Polar metabolites detected in plasma of lean db/m control mice in the light phase (HILIC, negative mode)

EDTA plasma was collected by cardiac puncture at ZT5, mid light phase when mice mostly rest, from 10-month-old male db/m mice. These heterozygous mice carry one copy of the leptin receptor mutation and stay lean, so they serve as controls for diabetic db/db mice. The animals ate standard chow freely, and polar metabolites were profiled by untargeted hydrophilic interaction chromatography with mass spectrometry.

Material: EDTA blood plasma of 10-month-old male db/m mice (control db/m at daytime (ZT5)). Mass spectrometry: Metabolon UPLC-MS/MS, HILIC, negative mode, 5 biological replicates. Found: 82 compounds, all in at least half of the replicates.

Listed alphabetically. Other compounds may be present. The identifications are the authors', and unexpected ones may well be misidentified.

molecule,detected in
"2,3-Dihydroxyisovaleric acid",5/5
2-Hydroxybutyric acid or 2-Hydroxyisobutyric acid,5/5
2-Oxoadipic acid,5/5
2-Oxoglutaric acid,5/5
3-Hydroxy-3-methylglutaric acid,5/5
3-Hydroxyadipic acid,5/5
3-Hydroxybutyric acid,5/5
3-Hydroxyisobutyric acid,5/5
3-Methyl-2-oxobutanoic acid,5/5
3-Methylglutaconic acid,5/5
3-Methylglutaric acid or 2-Methylglutaric acid,5/5
Acetylphosphate,5/5
Adipic acid,5/5
Alanine,5/5
Allantoin,5/5
alpha-Ketoglutaramate,5/5
Arabitol or Xylitol,5/5
Arabonic acid or Xylonic acid,5/5
Caffeic acid sulfate,5/5
Cystine,5/5
Erythritol,5/5
Erythronic acid,5/5
Ethylmalonic acid,5/5
Fructose,5/5
Fumaric acid,5/5
gamma-Glutamylthreonine,5/5
Gentisic acid,4/5
Gluconic acid,5/5
Glucose,5/5
Glucuronic acid,5/5
Glutaric acid,5/5
Glyceric acid,5/5
Glycerophosphoglycerol,5/5
Glycerophosphoinositol,5/5
Glycolic acid,5/5
Guanidoacetic acid,5/5
Gulonic acid,5/5
Hypotaurine,5/5
Isocitric lactone,5/5
Itaconic acid,5/5
Lactic acid,5/5
Maleic acid,5/5
Malonic acid,5/5
Mannitol or Sorbitol,5/5
Mannose,5/5
Methylmalonic acid,5/5
Methylsuccinic acid,5/5
myo-Inositol,5/5
N-Acetylalanine,5/5
N-Acetylaspartic acid,5/5
N-Acetylglutamic acid,5/5
N-Acetylglutamine,5/5
N-Acetylglycine,5/5
N-Acetylneuraminic acid,5/5
N-Acetylserine,5/5
N-Carbamoylaspartic acid,5/5
N-Formylanthranilic acid,5/5
N-Glycolylneuraminic acid,5/5
N2-Acetyllysine,5/5
N6-Acetyllysine,5/5
Orotic acid,5/5
Orotidine,5/5
PE 18:0/22:6,5/5
PG 18:0/18:1,5/5
PI 16:0/18:1,5/5
Pyruvic acid,5/5
Quinic acid,5/5
Quinolinic acid,5/5
Ribitol,5/5
Ribonic acid,4/5
Ribose,5/5
Ribulonic acid or Xylulonic acid,5/5
Ribulose 5-phosphate or Xylulose 5-phosphate,4/5
S-Sulfocysteine,5/5
Salicylic acid,5/5
Sedoheptulose,5/5
Sphingosine 1-phosphate,5/5
Succinic acid,5/5
Sucrose,5/5
Threonic acid,5/5
Tricarballylic acid,5/5
Xylose,5/5

The set spans central carbon metabolites (pyruvate, lactate, succinate, fumarate, 2-oxoglutarate), sugars and sugar alcohols, and the ketone body 3-hydroxybutyrate. Plant-derived compounds such as quinic acid and sucrose likely come from the chow.